Title: Csf1r Macrophage colony-stimulating factor 1 receptor, Mus musculus [P09581]

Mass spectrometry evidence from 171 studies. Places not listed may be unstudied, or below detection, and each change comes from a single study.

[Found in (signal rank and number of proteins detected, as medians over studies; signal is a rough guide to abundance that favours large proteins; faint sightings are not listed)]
* cerebrospinal fluid; rank 130 of 900 (8 studies, middle half 110 to 150)
* ascites; rank 180 of 1500 (2 studies, 150 to 210)
* cortical GFP-negative cells; rank 390 of 4700 (1 study)
* efferent mesenteric lymph; rank 140 of 350 (1 study)
* blood serum; rank 160 of 430 (6 studies, 120 to 180)
* synovial fluid; rank 350 of 2000 (1 study)
* blood plasma; rank 170 of 450 (18 studies, middle half 150 to 190)
* afferent mesenteric lymph; rank 160 of 330 (1 study)
* brain interstitial fluid; rank 220 of 510 (1 study)
* preosteoclasts; rank 750 of 5600 (1 study)
* J774A.1 cells; rank 880 of 5900 (1 study)
* microglia; rank 920 of 6100 (8 studies, middle half 560 to 1100)
* splenic red pulp macrophages; rank 980 of 6400 (1 study)
* bone marrow-derived macrophages; rank 870 of 5100 (11 studies, middle half 620 to 1200)
* bronchoalveolar lavage fluid; rank 580 of 1900 (2 studies, 170 to 1000)
* blood plasma (Mus musculus with Candida albicans); rank 320 of 450 (1 study)
* amniotic fluid; rank 340 of 530 (1 study)
* cultured microglia; rank 1400 of 7000 (1 study)
* RAW264.7 cells; rank 1200 of 5100 (4 studies, 400 to 1700)
* peritoneal macrophages; rank 1400 of 6800 (1 study)
* spinal cord macrophages; rank 1600 of 8400 (1 study)
* immortalized macrophages; rank 1000 of 3400 (2 studies, 980 to 1100)
* Hoxb8-derived macrophages; rank 1400 of 5100 (2 studies, 1400 to 1500)
* bone marrow-derived dendritic cells; rank 1200 of 2900 (2 studies, 930 to 1400)
* tendon; rank 1200 of 3000 (2 studies, 820 to 1600)
* bone marrow-derived macrophages (Mus musculus with Mycobacterium avium); rank 1100 of 2100 (1 study)
* macrophages; rank 1800 of 5500 (2 studies, 1400 to 2100)
* osteoclasts; rank 1400 of 3400 (1 study)
* peritoneal exudate cells; rank 1700 of 4700 (1 study)
* subcutaneous white adipose tissue; rank 1900 of 6100 (3 studies, 1400 to 2600)
* bone marrow monocytes; rank 1600 of 4100 (1 study)
* IMG microglial cells; rank 2300 of 7700 (2 studies, 2200 to 2300)
* inhibitory forebrain neurons; rank 1600 of 3800 (1 study)
* immortalized bone marrow-derived macrophages; rank 1900 of 4800 (4 studies, 1100 to 2700)
* bloodstream-form parasites (Trypanosoma brucei brucei with Mus musculus); rank 2000 of 5300 (1 study)
* liver-recruited macrophages; rank 1800 of 4600 (1 study)
* subcutaneous adipose tissue; rank 2200 of 6200 (2 studies, 1800 to 2500)
* cortex; rank 2300 of 6700 (1 study)
* spleen; rank 2500 of 7500 (9 studies, middle half 2000 to 2700)
* small intestine; rank 2400 of 6900 (1 study)
* visceral adipose tissue; rank 2400 of 6400 (2 studies, 2200 to 2500)
* epididymal white adipose tissue; rank 2500 of 6200 (3 studies, 2100 to 2600)
* bone marrow-derived dendritic cells (Mus musculus with Murine coronavirus); rank 1600 of 2600 (1 study)
* hippocampus; rank 2800 of 6800 (3 studies, 2400 to 4900)
* peritoneal mast cells; rank 2400 of 4700 (1 study)
* bone marrow inflammatory monocytes; rank 2900 of 6700 (1 study)
* sciatic nerve; rank 3000 of 6700 (4 studies, 1900 to 3700)
* adipose tissue; rank 3200 of 6500 (1 study)
* gonadal adipose tissue; rank 3300 of 6400 (1 study)
* paw skin; rank 3600 of 6900 (2 studies, 3000 to 4200)
* liver; rank 3600 of 6500 (24 studies, middle half 3000 to 4100)
* blood progenitor cells; rank 4000 of 8300 (1 study)
* AML cells; rank 3300 of 5600 (1 study)
* BMA3.1A7 cells; rank 3300 of 5500 (1 study)
* brown adipose tissue; rank 3800 of 7000 (2 studies, 3600 to 4000)
* bone marrow; rank 4000 of 7600 (2 studies, 3900 to 4100)
* neuroblastoma tumor; rank 4200 of 8200 (2 studies, 2700 to 5600)
* jejunum; rank 4000 of 7600 (2 studies, 2100 to 6000)
* cerebral cortex; rank 4100 of 7700 (2 studies, 3200 to 4900)
* right atrium; rank 3600 of 5500 (1 study)
* cerebellum; rank 3800 of 6000 (1 study)
* skeletal muscle; rank 4200 of 7500 (2 studies, 3700 to 4800)
* colon; rank 4300 of 7500 (1 study)
* LM3 cells; rank 3800 of 5800 (1 study)
* left atrium; rank 3800 of 5500 (1 study)
* lung; rank 4800 of 8500 (4 studies, 1200 to 5300)
* mammary xenograft tumor (Homo sapiens with Mus musculus); rank 4800 of 8100 (1 study)
* gonadal white adipocytes; rank 4800 of 7600 (1 study)
* ovary; rank 5000 of 7900 (1 study)
* brain; rank 4800 of 6900 (5 studies, 3700 to 6200)
* kidney; rank 5900 of 11000 (1 study)
* forebrain; rank 5200 of 7600 (1 study)

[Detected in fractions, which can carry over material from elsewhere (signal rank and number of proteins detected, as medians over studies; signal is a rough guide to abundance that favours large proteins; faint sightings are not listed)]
* RAW264.7 cells, culture medium; rank 44 of 680 (1 study)
* blood serum, glycoprotein enrichment; rank 95 of 600 (1 study)
* bone marrow-derived macrophages, phagosomes; rank 260 of 2100 (1 study)
* blood serum, depleted of abundant proteins; rank 150 of 570 (1 study)
* spleen, integral membranes; rank 360 of 2200 (1 study)
* astrocytes, culture medium; rank 520 of 3400 (1 study)
* gonadal white adipocytes, culture medium; rank 910 of 6900 (1 study)
* bone marrow, membranes; rank 1100 of 8500 (1 study)

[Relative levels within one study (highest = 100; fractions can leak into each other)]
* microglia 100, cultured microglia 54, BV-2 cells 1
* subcutaneous white adipose tissue 100, spleen 90, skeletal muscle 69, gonadal adipose tissue 66, down to stomach 19
* paw skin 100, sciatic nerve 72, dorsal root ganglion 32, dorsal spinal cord 12

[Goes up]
* 12 days after Trypanosoma brucei brucei infection vs before infection, in control Black mice, in blood plasma of C57BL/6 (Black) mice: 2.1× (n=3)
* 12 days after Trypanosoma brucei brucei infection vs before infection, in haptoglobin-knockout mice, in blood plasma of haptoglobin-knockout mice: 2.9× (n=3)
* GATA-2 -77 enhancer mutant vs wild type, in FACS-sorted blood progenitor cells from mice: 2.3× (n=3)
* malaria-associated ARDS at 7 days post-infection vs uninfected control, in serum of adult male DBA/2 mice: 1.7× (n=4)
* H. pylori gavage (4 weeks) vs water gavage, in serum of mice: 1.6× (n=6)
* Compound 27 Elovl1 inhibitor (5 days) vs vehicle, in cytoplasmic fraction of bone marrow cells from INR leukemic mice co-cultured with bone marrow endothelial cells: 2.4× (n=3)
* Compound 27 Elovl1 inhibitor (7 days) vs vehicle, in membrane fraction of bone marrow cells from INR leukemic mice co-cultured with bone marrow endothelial cells: 1.8× (n=3)
* LPS vs vehicle, in brains of adult mice: 2.1× (n=5)
* LPS (48 h) vs unchallenged, mannose receptor knockout mice, in bronchoalveolar lavage fluid of mice: 1.5×
* high-fat diet vs normal chow diet, in interscapular brown adipose tissue of mice: 1.7× (n=4)
* A30P alpha-synuclein transgenic vs wild type, at 18 months of age, in cerebrospinal fluid of mice: 2× (n=6)
* 18 months vs 3 months of age, A30P transgenic, in cerebrospinal fluid of mice: 2.6× (n=6)
* 5xFAD (isotype IgG) vs wild type (PBS), in cerebrospinal fluid of adult female mice: 5.4× (n=5)
* lysolecithin lesion at 7 dpi vs no injection, in corpus callosum of mice: quantified only in 7 dpi (n=4)
* norbergenin (50 µM, 1 h) pretreatment before LPS vs LPS alone, in immortalized bone marrow-derived macrophages (iBMDMs) from mouse: 6.4× (n=4)
* extracellular lipid IVa vs extracellular Kdo2-lipid A (1 ng/mL, 24 h), in immortalized bone-marrow-derived macrophages from mice: 1.7× (n=3)
* 4 weeks vs 1 week of age, in kidney of C57BL/6J mice: 1.6× (n=10)
* CCl4 vs olive oil control, in liver of male C57BL/6 mice: 1.3× (n=3)
* advanced NASH (fibrotic) vs normal, in liver of mice: 2.1× (n=8)
* C26 tumour-bearing cachexia vs PBS control, both vehicle-treated, in liver of adult male CD2F1 mice: 2.7× (n=4)
* bleomycin-induced fibrosis at day 28 vs healthy day 0, in lung tissue of mice: 1.6× (n=4)
* bleomycin (21 days) vs PBS, in wild type, in lung of adult C57BL/6J mice: 1.4× (n=3)
* MARCH1 overexpression vs control vector, in cell-surface proteins captured from mouse M1 myeloid leukemia cells: 2.6× (n=5)
* cerulein-induced acute pancreatitis vs sham, in pancreas of mice: 1.7× (n=6)
* Pkp2 conditional knockout vs control, in right ventricle of mice: 1.3× (n=5)
* 4 weeks vs 1 week of age, in spleen of C57BL/6J mice: 1.6× (n=10)

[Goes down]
* Candida albicans infection vs naive, in wild-type mice, in blood plasma of C57BL/6J wild-type mice: 1.6× (n=6)
* Candida albicans infection vs naive, in TCRα-deficient mice, in blood plasma of TCRα-deficient mice: 1.5× (n=6)
* yeast infection (72 h) vs naive, in wild-type mice, in blood plasma of 8-week-old C57BL/6J wild-type mice: 1.6× (n=6)
* yeast infection (72 h) vs naive, in TCRα-knockout mice, in blood plasma of 8-week-old TCRα-knockout mice: 1.5× (n=6)
* LPS vs untreated, in bone marrow-derived macrophages of C57BL/6 mice differentiated in culture with CSF1: 17× (n=3)
* Spg11 knockout vs wild type, both after LPS priming and intracellular LPS, in 20,000×g organelle pellet of bone marrow-derived macrophages from mice: 1.5× (n=4)
* pexidartinib (PLX3397) microglia depletion vs untreated control, in cerebrospinal fluid of 3-month-old C57BL/6J mice: 38× (n=9)
* DSS colitis day 80 vs healthy, in decellularized extracellular matrix of colon from mice: 4.8× (n=5)
* medium from Atg7 knockout adipocytes vs medium from wild type adipocytes, both on high-fat diet, in medium conditioned for 24 h by gonadal white adipose tissue adipocytes from high-fat-diet-fed mice: 2.9× (n=4)
* LPS (24 h) vs untreated, in wild type cells, in immortalized adult-derived mouse microglial (IMG) cells: 3.2× (n=3)
* LPS (24 h) vs untreated, in Kdm5b knockout cells, in immortalized adult-derived mouse microglial (IMG) cells: 2.7× (n=3)
* LPS (200 ng/ml, 8 h) vs untreated, in immortalized bone marrow-derived macrophages (iBMDMs) from mouse: 5.3× (n=4)
* LPS (6 h) vs untreated, in immortalised bone marrow-derived macrophages (iBMDM) from mice, control sgRNA: 1.9× (n=4)
* LPS (12 h) vs untreated, in immortalised bone marrow-derived macrophages (iBMDM) from mice, control sgRNA: 1.6× (n=4)
* LPS (6 h) vs untreated, in immortalized mouse macrophages (wild type): 2.9× (n=3)
* LPS (24 h) vs untreated, in immortalized mouse macrophages (wild type): 3.9× (n=3)
* LPS (6 h) vs untreated, in MARCKS knockout cells, in immortalized mouse macrophages with CRISPR MARCKS knockout: 3.7× (n=3)
* LPS (24 h) vs untreated, in MARCKS knockout cells, in immortalized mouse macrophages with CRISPR MARCKS knockout: 4.2× (n=3)
* Mycobacterium tuberculosis infection (MOI 5, 24 h) vs uninfected, in J774.2 mouse macrophage cells: 2.5× (n=3)
* 4 weeks vs 1 week of age, in liver of C57BL/6J mice: 2.2× (n=10)
* Neisseria OMVs (50 µg/mL, 24 h) vs PBS, in mouse macrophages in culture: 6× (n=3)
* LPS (100 ng/ml, 24 h) vs untrained, in macrophages differentiated in culture from mouse Hoxb8 progenitors with M-CSF: 3.3× (n=4)
* poly(I:C) (10 µg/ml, 24 h) vs untrained, in macrophages differentiated in culture from mouse Hoxb8 progenitors with M-CSF: 2.8× (n=4)
* APP NL-G-F knock-in vs wild type, 12 months old, in CD11b-positive microglia isolated from cerebrum of mice: 1.8× (n=3)
* 24 h 2D culture of primary hepatocytes vs whole liver, in primary hepatocytes isolated from liver of adult male C57BL/6NTac mice and 2D-cultured vs liver of adult male C57BL/6NTac mice: quantified only in Liver (n=8)
* heat stress vs control, in mouse RAW264.7 macrophage cells: 2.3× (n=3)
* IFN-γ and LPS (24 h) vs untreated, in mouse RAW264.7 macrophage cell line: 5× (n=3, technical repeats)
* single LPS stimulation (6 h) vs untreated, in serum-free culture medium (secretome) of mouse RAW264.7 macrophages: 1.7× (n=4)
* repeated LPS stimulation (LPS-tolerant) vs untreated, in serum-free culture medium (secretome) of mouse RAW264.7 macrophages: 17× (n=4)
* repeated LPS stimulation (LPS-tolerant) vs single LPS stimulation, in serum-free culture medium (secretome) of mouse RAW264.7 macrophages: 11× (n=4)
* LPS vs untreated, in ROSA control knockout cells, in RAW264.7-Dox-Cas9 mouse macrophage cells with Cas9 induced by doxycycline: 1.6× (n=3)

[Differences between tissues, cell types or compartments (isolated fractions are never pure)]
* GFP-positive interneurons vs GFP-negative cells, both sham, in Mus musculus: 1.7× lower (n=6)
* kidney vs brain, in Mus musculus: 1.5× lower (n=2)